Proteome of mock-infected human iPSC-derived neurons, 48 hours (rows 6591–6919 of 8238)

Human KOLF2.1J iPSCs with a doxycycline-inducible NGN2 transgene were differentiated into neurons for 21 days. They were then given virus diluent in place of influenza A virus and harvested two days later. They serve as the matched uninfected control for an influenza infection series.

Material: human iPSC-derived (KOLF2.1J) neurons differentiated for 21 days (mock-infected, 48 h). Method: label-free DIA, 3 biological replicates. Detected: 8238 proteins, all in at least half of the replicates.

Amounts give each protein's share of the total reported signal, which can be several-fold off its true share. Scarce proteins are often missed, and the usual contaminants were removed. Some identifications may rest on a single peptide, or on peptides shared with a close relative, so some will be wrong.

6591. CFAP36 (Cilia- and flagella-associated protein 36); 3.7 ppm
6592. EMC10 (ER membrane protein complex subunit 10); 3.7 ppm
6593. ZFYVE27 (Protrudin); 3.7 ppm
6594. THG1L (Probable tRNA(His) guanylyltransferase); 3.7 ppm, detected in 2 of 3
6595. STX10 (Syntaxin-10); 3.7 ppm, detected in 2 of 3
6596. SPIN2B/SPIN2A (Spindlin-2B); 3.7 ppm, detected in 2 of 3
6597. ADAM19 (Disintegrin and metalloproteinase domain-containing protein 19); 3.7 ppm
6598. UAP1L1 (UDP-N-acetylhexosamine pyrophosphorylase-like protein 1); 3.7 ppm
6599. LSM11 (U7 snRNA-associated Sm-like protein LSm11); 3.7 ppm
6600. QPCTL (Glutaminyl-peptide cyclotransferase-like protein); 3.7 ppm, detected in 2 of 3
6601. KDM8 (Bifunctional peptidase and arginyl-hydroxylase JMJD5); 3.7 ppm
6602. CENPA (Histone H3-like centromeric protein A); 3.7 ppm, detected in 2 of 3
6603. TRMT61B (tRNA (adenine(58)-N(1))-methyltransferase, mitochondrial); 3.7 ppm
6604. KPTN (KICSTOR complex protein kaptin); 3.7 ppm
6605. PPAN (Suppressor of SWI4 1 homolog); 3.7 ppm
6606. GMEB2/GMEB1 (Glucocorticoid modulatory element-binding protein 2); 3.7 ppm
6607. PTPRK/PTPRM (Receptor-type tyrosine-protein phosphatase kappa); 3.7 ppm
6608. WHR1 (Winged helix repair factor 1); 3.7 ppm
6609. MTERF3 (Transcription termination factor 3, mitochondrial); 3.7 ppm
6610. YOD1 (Ubiquitin thioesterase OTU1); 3.7 ppm
6611. ST3GAL1 (CMP-N-acetylneuraminate-beta-galactosamide-alpha-2,3-sialyltransferase 1); 3.7 ppm
6612. DCAF16 (DDB1- and CUL4-associated factor 16); 3.7 ppm
6613. HS3ST3A1/HS3ST3B1/HS3ST6 (Heparan sulfate glucosamine 3-O-sulfotransferase 3A1); 3.7 ppm
6614. EPHA2 (Ephrin type-A receptor 2); 3.7 ppm
6615. KCTD15 (BTB/POZ domain-containing protein KCTD15); 3.7 ppm, detected in 2 of 3
6616. RTKN (Rhotekin); 3.7 ppm
6617. TRIT1 (tRNA dimethylallyltransferase); 3.7 ppm
6618. KCTD9 (BTB/POZ domain-containing protein KCTD9); 3.7 ppm
6619. BRWD3 (Bromodomain and WD repeat-containing protein 3); 3.7 ppm
6620. RNF139 (E3 ubiquitin-protein ligase RNF139); 3.7 ppm
6621. SYS1 (Protein SYS1 homolog); 3.7 ppm
6622. MGMT (Methylated-DNA--protein-cysteine methyltransferase); 3.7 ppm
6623. NLGN4Y (Neuroligin-4, Y-linked); 3.7 ppm
6624. FASTKD3 (FAST kinase domain-containing protein 3, mitochondrial); 3.7 ppm
6625. TXNL4B (Thioredoxin-like protein 4B); 3.7 ppm
6626. IFT56 (Intraflagellar transport protein 56); 3.7 ppm
6627. ANKRD27 (Ankyrin repeat domain-containing protein 27); 3.6 ppm
6628. ANKRD16 (Ankyrin repeat domain-containing protein 16); 3.6 ppm
6629. N4BP3 (NEDD4-binding protein 3); 3.6 ppm
6630. QPCT (Glutaminyl-peptide cyclotransferase); 3.6 ppm
6631. MTFMT (Methionyl-tRNA formyltransferase, mitochondrial); 3.6 ppm
6632. PXDN (Peroxidasin homolog); 3.6 ppm
6633. MYO16 (Unconventional myosin-XVI); 3.6 ppm
6634. CDK13 (Cyclin-dependent kinase 13); 3.6 ppm
6635. SETD2 (Histone-lysine N-methyltransferase SETD2); 3.6 ppm
6636. GPN3 (GPN-loop GTPase 3); 3.6 ppm
6637. IFRD1 (Interferon-related developmental regulator 1); 3.6 ppm
6638. FAM3A (Protein FAM3A); 3.6 ppm
6639. FAM131B (Protein FAM131B); 3.6 ppm
6640. ADPRM (Manganese-dependent ADP-ribose/CDP-alcohol diphosphatase); 3.6 ppm
6641. AMMECR1L (AMMECR1-like protein); 3.6 ppm
6642. IFT172 (Intraflagellar transport protein 172 homolog); 3.6 ppm
6643. MGME1 (Mitochondrial genome maintenance exonuclease 1); 3.6 ppm
6644. NARF (Nuclear prelamin A recognition factor); 3.6 ppm
6645. GMPR (GMP reductase 1); 3.6 ppm
6646. KDM2A (Lysine-specific demethylase 2A); 3.6 ppm
6647. TDRD7 (Tudor domain-containing protein 7); 3.6 ppm, detected in 2 of 3
6648. TMEM178A (Transmembrane protein 178A); 3.6 ppm
6649. USP3 (Ubiquitin carboxyl-terminal hydrolase 3); 3.6 ppm
6650. HIGD1C/HIGD1A (HIG1 domain family member 1C); 3.6 ppm, detected in 2 of 3
6651. CHST8 (Carbohydrate sulfotransferase 8); 3.6 ppm
6652. SIPA1 (Signal-induced proliferation-associated protein 1); 3.6 ppm
6653. DOCK1 (Dedicator of cytokinesis protein 1); 3.6 ppm
6654. NUAK1 (NUAK family SNF1-like kinase 1); 3.6 ppm
6655. FADD (FAS-associated death domain protein); 3.6 ppm
6656. RILPL1 (RILP-like protein 1); 3.6 ppm
6657. SIM1 (Single-minded homolog 1); 3.6 ppm
6658. SLC16A14 (Monocarboxylate transporter 14); 3.6 ppm
6659. LARGE1 (Xylosyl- and glucuronyltransferase LARGE1); 3.6 ppm
6660. HTD2 (Hydroxyacyl-thioester dehydratase type 2, mitochondrial); 3.6 ppm
6661. RGMB (Repulsive guidance molecule B); 3.6 ppm
6662. TXNDC15 (Thioredoxin domain-containing protein 15); 3.5 ppm
6663. ERBIN (Erbin); 3.5 ppm
6664. SGCE (Epsilon-sarcoglycan); 3.5 ppm
6665. ATP6V0A2 (V-type proton ATPase 116 kDa subunit a 2); 3.5 ppm
6666. CHPF (Chondroitin sulfate synthase 2); 3.5 ppm
6667. CCDC136 (Coiled-coil domain-containing protein 136); 3.5 ppm, detected in 2 of 3
6668. ARAF (Serine/threonine-protein kinase A-Raf); 3.5 ppm
6669. NOM1 (Nucleolar MIF4G domain-containing protein 1); 3.5 ppm
6670. MMP24 (Matrix metalloproteinase-24); 3.5 ppm
6671. VCPKMT (Protein N-lysine methyltransferase METTL21D); 3.5 ppm
6672. AREL1 (Apoptosis-resistant E3 ubiquitin protein ligase 1); 3.5 ppm
6673. STAT5A (Signal transducer and activator of transcription 5A); 3.5 ppm
6674. TASOR (Protein TASOR); 3.5 ppm
6675. CYP46A1 (Cholesterol 24-hydroxylase); 3.5 ppm
6676. GATC (Glutamyl-tRNA(Gln) amidotransferase subunit C, mitochondrial); 3.5 ppm
6677. CDKN1B (Cyclin-dependent kinase inhibitor 1B); 3.5 ppm
6678. MRFAP1 (MORF4 family-associated protein 1); 3.5 ppm
6679. R3HDM1 (R3H domain-containing protein 1); 3.5 ppm
6680. TENT4B (Terminal nucleotidyltransferase 4B); 3.5 ppm
6681. CDC42SE2 (CDC42 small effector protein 2); 3.5 ppm
6682. MIF4GD (MIF4G domain-containing protein); 3.5 ppm
6683. SHISA6 (Protein shisa-6); 3.5 ppm
6684. DUSP2/DUSP4 (Dual specificity protein phosphatase 2); 3.5 ppm
6685. RPS6KA6 (Ribosomal protein S6 kinase alpha-6); 3.5 ppm
6686. PRMT9 (Protein arginine N-methyltransferase 9); 3.5 ppm
6687. N4BP2 (NEDD4-binding protein 2); 3.5 ppm
6688. KLHL7 (Kelch-like protein 7); 3.5 ppm
6689. VPS13B (Intermembrane lipid transfer protein VPS13B); 3.5 ppm
6690. PRR12 (Proline-rich protein 12); 3.5 ppm
6691. EFNA5 (Ephrin-A5); 3.5 ppm
6692. DSTYK (Dual serine/threonine and tyrosine protein kinase); 3.5 ppm
6693. LMBRD1 (Lysosomal cobalamin transport escort protein LMBD1); 3.5 ppm
6694. RCOR1 (REST corepressor 1); 3.5 ppm
6695. LENG8 (Leukocyte receptor cluster member 8); 3.5 ppm
6696. FAM32A (Protein FAM32A); 3.5 ppm
6697. DCAF15 (DDB1- and CUL4-associated factor 15); 3.5 ppm
6698. GPALPP1 (GPALPP motifs-containing protein 1); 3.5 ppm
6699. CHRNB3 (Neuronal acetylcholine receptor subunit beta-3); 3.5 ppm
6700. DCUN1D4 (DCN1-like protein 4); 3.5 ppm
6701. HEXD (Hexosaminidase D); 3.5 ppm
6702. PTPN13 (Tyrosine-protein phosphatase non-receptor type 13); 3.5 ppm
6703. FHDC1 (FH2 domain-containing protein 1); 3.5 ppm
6704. SNTA1 (Alpha-1-syntrophin); 3.5 ppm
6705. EDRF1 (Erythroid differentiation-related factor 1); 3.5 ppm
6706. CNOT8 (CCR4-NOT transcription complex subunit 8); 3.5 ppm
6707. NKTR (NK-tumor recognition protein); 3.5 ppm
6708. TMEM59L (Transmembrane protein 59-like); 3.5 ppm
6709. CNEP1R1 (Nuclear envelope phosphatase-regulatory subunit 1); 3.5 ppm
6710. LYRM2 (LYR motif-containing protein 2); 3.5 ppm, detected in 2 of 3
6711. GOLGA5 (Golgin subfamily A member 5); 3.5 ppm
6712. SALL2/SALL3/SALL1 (Sal-like protein 2); 3.5 ppm
6713. CHCHD7 (Coiled-coil-helix-coiled-coil-helix domain-containing protein 7); 3.5 ppm
6714. PPEF1 (Serine/threonine-protein phosphatase with EF-hands 1); 3.5 ppm
6715. CLK3 (Dual specificity protein kinase CLK3); 3.4 ppm
6716. SPRED2 (Sprouty-related, EVH1 domain-containing protein 2); 3.4 ppm
6717. ANKRD52 (Serine/threonine-protein phosphatase 6 regulatory ankyrin repeat subunit C); 3.4 ppm
6718. TBC1D2B (TBC1 domain family member 2B); 3.4 ppm
6719. EFCAB7 (EF-hand calcium-binding domain-containing protein 7); 3.4 ppm
6720. ENTPD5 (Nucleoside diphosphate phosphatase ENTPD5); 3.4 ppm
6721. PLEKHF1 (Pleckstrin homology domain-containing family F member 1); 3.4 ppm
6722. RAD1 (Cell cycle checkpoint protein RAD1); 3.4 ppm
6723. DNAJC21 (DnaJ homolog subfamily C member 21); 3.4 ppm
6724. EPG5 (Ectopic P granules protein 5 homolog); 3.4 ppm
6725. CCDC177 (Coiled-coil domain-containing protein 177); 3.4 ppm
6726. SS18L1 (Calcium-responsive transactivator); 3.4 ppm
6727. TOR3A (Torsin-3A); 3.4 ppm
6728. EP300 (Histone acetyltransferase p300); 3.4 ppm
6729. FAM78B (Protein FAM78B); 3.4 ppm
6730. CDK14 (Cyclin-dependent kinase 14); 3.4 ppm
6731. DYNC2I2 (Cytoplasmic dynein 2 intermediate chain 2); 3.4 ppm
6732. CARD8 (Caspase recruitment domain-containing protein 8); 3.4 ppm
6733. RGS6 (Regulator of G-protein signaling 6); 3.4 ppm
6734. CASP5 (Caspase-5); 3.4 ppm, detected in 2 of 3
6735. PSME3IP1 (PSME3-interacting protein); 3.4 ppm
6736. ELP5 (Elongator complex protein 5); 3.4 ppm
6737. LARP1B (La-related protein 1B); 3.4 ppm
6738. LTV1 (Protein LTV1 homolog); 3.4 ppm
6739. POGK (Pogo transposable element with KRAB domain); 3.4 ppm
6740. PRADC1 (Protease-associated domain-containing protein 1); 3.4 ppm
6741. PPP4R4 (Serine/threonine-protein phosphatase 4 regulatory subunit 4); 3.4 ppm
6742. DDX28 (Probable ATP-dependent RNA helicase DDX28); 3.4 ppm
6743. CLEC3B (Tetranectin); 3.4 ppm
6744. KLHDC10 (Kelch domain-containing protein 10); 3.4 ppm
6745. CEP120 (Centrosomal protein of 120 kDa); 3.4 ppm
6746. ANXA11 (Annexin A11); 3.4 ppm
6747. BRD2 (Bromodomain-containing protein 2); 3.4 ppm
6748. PCGF2 (Polycomb group RING finger protein 2); 3.4 ppm
6749. ATRNL1 (Attractin-like protein 1); 3.4 ppm
6750. NEIL2 (Endonuclease 8-like 2); 3.4 ppm
6751. ORMDL2 (ORM1-like protein 2); 3.4 ppm
6752. TRPC4/TRPC5 (Short transient receptor potential channel 4); 3.4 ppm, detected in 2 of 3
6753. UEVLD (Ubiquitin-conjugating enzyme E2 variant 3); 3.4 ppm
6754. BRPF3 (Bromodomain and PHD finger-containing protein 3); 3.4 ppm
6755. CFAP418 (Cilia- and flagella-associated protein 418); 3.4 ppm
6756. CHD6 (Chromodomain-helicase-DNA-binding protein 6); 3.4 ppm
6757. MRM1 (rRNA methyltransferase 1, mitochondrial); 3.4 ppm, detected in 2 of 3
6758. PTPN21 (Tyrosine-protein phosphatase non-receptor type 21); 3.3 ppm
6759. CIZ1 (Cip1-interacting zinc finger protein); 3.3 ppm
6760. CALCOCO2 (Calcium-binding and coiled-coil domain-containing protein 2); 3.3 ppm
6761. HYAL2 (Hyaluronidase-2); 3.3 ppm
6762. POLR2D (DNA-directed RNA polymerase II subunit RPB4); 3.3 ppm
6763. DENND4A (C-myc promoter-binding protein); 3.3 ppm
6764. MTM1 (Myotubularin); 3.3 ppm
6765. MYL3/MYL1 (Myosin light chain 3); 3.3 ppm, detected in 2 of 3
6766. IQCB1 (IQ calmodulin-binding motif-containing protein 1); 3.3 ppm
6767. SLC36A4 (Neutral amino acid uniporter 4); 3.3 ppm
6768. IMPACT (Protein IMPACT); 3.3 ppm
6769. LIX1L (LIX1-like protein); 3.3 ppm
6770. DENND11 (DENN domain-containing protein 11); 3.3 ppm
6771. KIN (DNA/RNA-binding protein KIN17); 3.3 ppm
6772. GPR161 (G-protein coupled receptor 161); 3.3 ppm
6773. UHRF1 (E3 ubiquitin-protein ligase UHRF1); 3.3 ppm
6774. CASD1 (N-acetylneuraminate (7)9-O-acetyltransferase); 3.3 ppm
6775. FBXO31 (F-box only protein 31); 3.3 ppm
6776. ZNF330 (Zinc finger protein 330); 3.3 ppm
6777. DNAJC28 (DnaJ homolog subfamily C member 28); 3.3 ppm
6778. GPC4 (Glypican-4); 3.3 ppm
6779. FBXW5 (F-box/WD repeat-containing protein 5); 3.3 ppm
6780. VAMP1 (Vesicle-associated membrane protein 1); 3.3 ppm, detected in 2 of 3
6781. MID1 (E3 ubiquitin-protein ligase Midline-1); 3.3 ppm
6782. ST8SIA2 (Alpha-2,8-sialyltransferase 8B); 3.3 ppm
6783. RIN2 (Ras and Rab interactor 2); 3.3 ppm
6784. SLC6A15 (Sodium-dependent neutral amino acid transporter B(0)AT2); 3.3 ppm, detected in 2 of 3
6785. ESF1 (ESF1 homolog); 3.3 ppm
6786. APH1B (Gamma-secretase subunit APH-1B); 3.3 ppm
6787. KRI1 (Protein KRI1 homolog); 3.3 ppm
6788. FAM53C (Protein FAM53C); 3.3 ppm
6789. ZDHHC13 (Palmitoyltransferase ZDHHC13); 3.3 ppm
6790. PIGW (Glucosaminyl-phosphatidylinositol-acyltransferase PIGW); 3.3 ppm
6791. RBM7 (RNA-binding protein 7); 3.3 ppm
6792. MAP7 (Ensconsin); 3.3 ppm, detected in 2 of 3
6793. SNX25 (Sorting nexin-25); 3.3 ppm
6794. SCGN (Secretagogin); 3.2 ppm
6795. BEND5 (BEN domain-containing protein 5); 3.2 ppm
6796. METTL2A/METTL2B (tRNA N(3)-cytidine methyltransferase METTL2A); 3.2 ppm
6797. DENND6A (Protein DENND6A); 3.2 ppm
6798. GGA2 (ADP-ribosylation factor-binding protein GGA2); 3.2 ppm
6799. KLHL12 (Kelch-like protein 12); 3.2 ppm, detected in 2 of 3
6800. TRPC4AP (Short transient receptor potential channel 4-associated protein); 3.2 ppm
6801. TFCP2L1 (Transcription factor CP2-like protein 1); 3.2 ppm, detected in 2 of 3
6802. NEDD4 (E3 ubiquitin-protein ligase NEDD4); 3.2 ppm
6803. CCNT2 (Cyclin-T2); 3.2 ppm
6804. ZWILCH (Protein zwilch homolog); 3.2 ppm
6805. ZNF414 (Zinc finger protein 414); 3.2 ppm
6806. SLU7 (Pre-mRNA-splicing factor SLU7); 3.2 ppm
6807. ERAL1 (GTPase Era, mitochondrial); 3.2 ppm
6808. ZHX1 (Zinc fingers and homeoboxes protein 1); 3.2 ppm
6809. RAB3IL1 (Guanine nucleotide exchange factor for Rab-3A); 3.2 ppm
6810. PM20D2 (Xaa-Arg dipeptidase); 3.2 ppm
6811. SH3RF3 (E3 ubiquitin-protein ligase SH3RF3); 3.2 ppm
6812. IMMP2L (Mitochondrial inner membrane protease subunit 2); 3.2 ppm
6813. SELENOS (Selenoprotein S); 3.2 ppm
6814. MOV10 (Helicase MOV-10); 3.2 ppm
6815. GLS2 (Glutaminase liver isoform, mitochondrial); 3.2 ppm
6816. SNX8 (Sorting nexin-8); 3.2 ppm, detected in 2 of 3
6817. KLHL25 (Kelch-like protein 25); 3.2 ppm
6818. ZNF865 (Zinc finger protein 865); 3.1 ppm
6819. PJA1 (E3 ubiquitin-protein ligase Praja-1); 3.1 ppm
6820. UBAP1 (Ubiquitin-associated protein 1); 3.1 ppm
6821. JAK1 (Tyrosine-protein kinase JAK1); 3.1 ppm
6822. AZI2 (5-azacytidine-induced protein 2); 3.1 ppm
6823. CAAP1 (Caspase activity and apoptosis inhibitor 1); 3.1 ppm
6824. PCNX3 (Pecanex-like protein 3); 3.1 ppm
6825. OBSL1 (Obscurin-like protein 1); 3.1 ppm
6826. TDRP (Testis development-related protein); 3.1 ppm
6827. MORC4 (MORC family CW-type zinc finger protein 4); 3.1 ppm, detected in 2 of 3
6828. MVB12A (Multivesicular body subunit 12A); 3.1 ppm
6829. INHBE (Inhibin beta E chain); 3.1 ppm
6830. C3orf33 (Protein C3orf33); 3.1 ppm
6831. DLGAP2 (Disks large-associated protein 2); 3.1 ppm, detected in 2 of 3
6832. TRIP13 (Pachytene checkpoint protein 2 homolog); 3.1 ppm
6833. RUNDC1 (RUN domain-containing protein 1); 3.1 ppm, detected in 2 of 3
6834. PHOSPHO2 (Pyridoxal phosphate phosphatase PHOSPHO2); 3.1 ppm
6835. FANCD2 (Fanconi anemia group D2 protein); 3.1 ppm
6836. ITGB1BP1 (Integrin beta-1-binding protein 1); 3.1 ppm, detected in 2 of 3
6837. FBXL12 (F-box/LRR-repeat protein 12); 3.1 ppm, detected in 2 of 3
6838. BBS9 (Protein PTHB1); 3.1 ppm
6839. C5orf24 (UPF0461 protein C5orf24); 3.1 ppm
6840. CARMIL1 (F-actin-uncapping protein LRRC16A); 3.1 ppm
6841. RSBN1L (Lysine-specific demethylase RSBN1L); 3.1 ppm
6842. MFAP3 (Microfibril-associated glycoprotein 3); 3.1 ppm
6843. DCHS1 (Protocadherin-16); 3.1 ppm
6844. GAS6 (Growth arrest-specific protein 6); 3.1 ppm
6845. TRIP11 (Thyroid receptor-interacting protein 11); 3.1 ppm
6846. SMPD2 (Sphingomyelin phosphodiesterase 2); 3.1 ppm
6847. TRAF3IP1 (TRAF3-interacting protein 1); 3 ppm
6848. GFRA2 (GDNF family receptor alpha-2); 3 ppm
6849. TAF4 (Transcription initiation factor TFIID subunit 4); 3 ppm
6850. PRKRIP1 (PRKR-interacting protein 1); 3 ppm
6851. SLITRK3 (SLIT and NTRK-like protein 3); 3 ppm
6852. STIMATE (Store-operated calcium entry regulator STIMATE); 3 ppm
6853. ADCY1 (Adenylate cyclase type 1); 3 ppm
6854. APBB3 (Amyloid-beta A4 precursor protein-binding family B member 3); 3 ppm
6855. BIN3 (Bridging integrator 3); 3 ppm
6856. MCF2L2 (Probable guanine nucleotide exchange factor MCF2L2); 3 ppm
6857. DGCR8 (Microprocessor complex subunit DGCR8); 3 ppm
6858. TMEM135 (Transmembrane protein 135); 3 ppm
6859. SHMT1 (Serine hydroxymethyltransferase, cytosolic); 3 ppm
6860. ABCA7 (Phospholipid-transporting ATPase ABCA7); 3 ppm
6861. GID8 (Glucose-induced degradation protein 8 homolog); 3 ppm
6862. CTU1 (Cytoplasmic tRNA 2-thiolation protein 1); 3 ppm, detected in 2 of 3
6863. BRD7 (Bromodomain-containing protein 7); 3 ppm
6864. GTDC1 (tRNA-queuosine alpha-mannosyltransferase); 3 ppm
6865. SEMA6C (Semaphorin-6C); 3 ppm, detected in 2 of 3
6866. NFRKB (Nuclear factor related to kappa-B-binding protein); 3 ppm
6867. PRDM10 (PR domain zinc finger protein 10); 3 ppm
6868. WDR17 (WD repeat-containing protein 17); 3 ppm
6869. LGI1 (Leucine-rich glioma-inactivated protein 1); 3 ppm, detected in 2 of 3
6870. PLEKHG2 (Pleckstrin homology domain-containing family G member 2); 3 ppm
6871. IQSEC2 (IQ motif and SEC7 domain-containing protein 2); 3 ppm
6872. PPP4R3B (Serine/threonine-protein phosphatase 4 regulatory subunit 3B); 3 ppm
6873. ZDHHC18 (Palmitoyltransferase ZDHHC18); 3 ppm
6874. RSRC1 (Serine/Arginine-related protein 53); 3 ppm
6875. COA6 (Cytochrome c oxidase assembly factor 6 homolog); 3 ppm
6876. TAF6 (Transcription initiation factor TFIID subunit 6); 3 ppm
6877. CACNB4 (Voltage-dependent L-type calcium channel subunit beta-4); 3 ppm
6878. SLC25A42 (Mitochondrial coenzyme A transporter SLC25A42); 3 ppm
6879. SLC45A4 (Solute carrier family 45 member 4); 3 ppm
6880. SLC19A1 (Reduced folate transporter); 3 ppm
6881. OSBPL3 (Oxysterol-binding protein-related protein 3); 2.9 ppm, detected in 2 of 3
6882. CCT6B (T-complex protein 1 subunit zeta-2); 2.9 ppm
6883. ERCC6 (Chimeric ERCC6-PGBD3 protein); 2.9 ppm
6884. OTUD7A (OTU domain-containing protein 7A); 2.9 ppm
6885. SMC1B (Structural maintenance of chromosomes protein 1B); 2.9 ppm
6886. ZNF536 (Zinc finger protein 536); 2.9 ppm
6887. PWWP3A (PWWP domain-containing DNA repair factor 3A); 2.9 ppm
6888. TTF2 (Transcription termination factor 2); 2.9 ppm
6889. ODF2 (Outer dense fiber protein 2); 2.9 ppm
6890. HELZ2 (3'-5' exoribonuclease HELZ2); 2.9 ppm
6891. TUT1 (Speckle targeted PIP5K1A-regulated poly(A) polymerase); 2.9 ppm
6892. VEZF1 (Vascular endothelial zinc finger 1); 2.9 ppm
6893. TCEAL3 (Transcription elongation factor A protein-like 3); 2.9 ppm
6894. WDR25 (WD repeat-containing protein 25); 2.9 ppm
6895. MSL3/MSL3B (MSL complex subunit 3); 2.9 ppm
6896. EDEM2 (ER degradation-enhancing alpha-mannosidase-like protein 2); 2.9 ppm, detected in 2 of 3
6897. DNMT3B (DNA (cytosine-5)-methyltransferase 3B); 2.9 ppm
6898. ZFP91 (E3 ubiquitin-protein ligase ZFP91); 2.9 ppm
6899. RAB43 (Ras-related protein Rab-43); 2.9 ppm, detected in 2 of 3
6900. TOPBP1 (DNA topoisomerase 2-binding protein 1); 2.9 ppm, detected in 2 of 3
6901. CEP85 (Centrosomal protein of 85 kDa); 2.9 ppm
6902. GNAT3 (Guanine nucleotide-binding protein G(t) subunit alpha-3); 2.9 ppm
6903. SLC29A4 (Equilibrative nucleoside transporter 4); 2.9 ppm
6904. DROSHA (Ribonuclease 3); 2.9 ppm
6905. BTBD10 (BTB/POZ domain-containing protein 10); 2.9 ppm
6906. KNOP1 (Lysine-rich nucleolar protein 1); 2.9 ppm
6907. MTMR8 (Phosphatidylinositol-3,5-bisphosphate 3-phosphatase MTMR8); 2.9 ppm, detected in 2 of 3
6908. LRRC73 (Leucine-rich repeat-containing protein 73); 2.9 ppm, detected in 2 of 3
6909. DNAJC27 (DnaJ homolog subfamily C member 27); 2.9 ppm
6910. ASNSD1 (Asparagine synthetase domain-containing protein 1); 2.9 ppm
6911. HPS3 (BLOC-2 complex member HPS3); 2.9 ppm
6912. ADGRB1 (Adhesion G protein-coupled receptor B1); 2.9 ppm
6913. SF3B5 (Splicing factor 3B subunit 5); 2.9 ppm
6914. UVRAG (UV radiation resistance-associated gene protein); 2.9 ppm
6915. MMP17 (Matrix metalloproteinase-17); 2.9 ppm
6916. UBE3D (E3 ubiquitin-protein ligase E3D); 2.9 ppm
6917. BAP1 (Ubiquitin carboxyl-terminal hydrolase BAP1); 2.9 ppm
6918. MNAT1 (CDK-activating kinase assembly factor MAT1); 2.9 ppm
6919. SFT2D3 (Vesicle transport protein SFT2C); 2.9 ppm